## PDIL1-1 (Protein disulfide isomerase-like 1-1), Arabidopsis thaliana [Q9XI01]

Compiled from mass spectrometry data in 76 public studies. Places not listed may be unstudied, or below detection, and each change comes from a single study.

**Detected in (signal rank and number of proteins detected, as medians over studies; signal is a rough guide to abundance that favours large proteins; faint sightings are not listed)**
  leaf epidermis; rank 68 of 3700 (1 study)
  mature pollen; rank 110 of 3700 (1 study)
  seed; rank 76 of 1400 (3 studies, 44 to 150)
  dry seed; rank 110 of 2800 (1 study)
  leaf epidermis (Arabidopsis thaliana with Fusarium graminearum); rank 160 of 3600 (1 study)
  root; rank 210 of 4800 (7 studies, 86 to 480)
  embryo; rank 150 of 1900 (1 study)
  seedling; rank 230 of 3800 (20 studies, middle half 96 to 330)
  shoot; rank 270 of 4100 (6 studies, 230 to 920)
  whole plant; rank 340 of 4600 (5 studies, 140 to 480)
  leaf; rank 250 of 2100 (17 studies, middle half 210 to 390)
  cultured cells; rank 340 of 3500 (3 studies, 250 to 610)
  leaf trichomes; rank 200 of 940 (1 study)
  cell suspension culture; rank 450 of 4800 (1 study)
  seedling (Arabidopsis thaliana with Actinacidiphila cocklensis); rank 360 of 2400 (1 study)
  seedling (Arabidopsis thaliana with Actinacidiphila bryophytorum); rank 430 of 2400 (1 study)
  rosette; rank 590 of 2500 (5 studies, 400 to 840)

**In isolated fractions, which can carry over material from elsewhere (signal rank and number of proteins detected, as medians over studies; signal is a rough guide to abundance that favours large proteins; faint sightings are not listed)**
  seedling, heat-stable proteome; rank 9 of 650 (1 study)
  hypocotyl, cytosol; rank 27 of 2900 (1 study)
  germinating seed, heat-stable proteome; rank 24 of 490 (1 study)
  hypocotyl, membranes; rank 35 of 910 (1 study)
  seed, polysomes; rank 91 of 5300 (1 study)
  seed, monosomes; rank 130 of 6300 (1 study)
  cotyledon, soluble fraction; rank 120 of 1800 (1 study)
  seed, heat-stable proteome; rank 61 of 250 (1 study)
  leaf, apoplastic fluid; rank 170 of 1300 (1 study)
  leaf apoplast, apoplastic fluid (Arabidopsis thaliana with Albugo laibachii); rank 220 of 2000 (1 study)
  chloroplasts; rank 300 of 3700 (1 study)
  leaf apoplast, apoplastic fluid (Arabidopsis thaliana with Albugo candida); rank 240 of 2000 (1 study)
  leaf, soluble fraction; rank 240 of 2000 (2 studies, 140 to 350)
  leaf, membranes; rank 270 of 2000 (2 studies, 140 to 400)
  leaf apoplast, apoplastic fluid; rank 280 of 1800 (1 study)
  inflorescence, nuclei-enriched extract; rank 470 of 3200 (1 study)
  root, plasma membrane; rank 850 of 4800 (1 study)

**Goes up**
  combined high light and chilling stress (72 h) vs control conditions, in Col-0, in rosette leaves of Arabidopsis thaliana Col-0 plants: 2.2x (n=3)
  amiNAA10 knockdown vs wild type, in leaves of Arabidopsis thaliana: 1.5x (n=3)
  pNHP1 line vs wild type, in leaves of 28-day-old Arabidopsis thaliana plants: 2.8x (n=3)
  pNHP2 line vs wild type, in leaves of 28-day-old Arabidopsis thaliana plants: 3x (n=3)
  Cvi-0 vs Col-0, imbibed seeds, monosomal fraction, in seeds of Arabidopsis thaliana accession Cvi-0 vs seeds of Arabidopsis thaliana accession Col-0: 6.2x (n=3)
  Cvi-0 vs Col-0, imbibed seeds, polysomal fraction, in seeds of Arabidopsis thaliana accession Cvi-0 vs seeds of Arabidopsis thaliana accession Col-0: 2.4x (n=3)
  150 mM NaCl for 2 days vs untreated, in Col-0, in seedlings of Arabidopsis thaliana Col-0: 2.5x (n=3)
  var1-1 mutant vs wild type, under cold stress at 12 °C, in whole Arabidopsis thaliana plants: 2.3x (n=3)
  nitrogen starvation vs control with nitrogen, in atg7 knockout, in Arabidopsis thaliana plants: 1.6x (n=4)

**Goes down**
  26 h vs 6 h after imbibition, in seeds of Arabidopsis thaliana Col-0: 1.5x (n=3)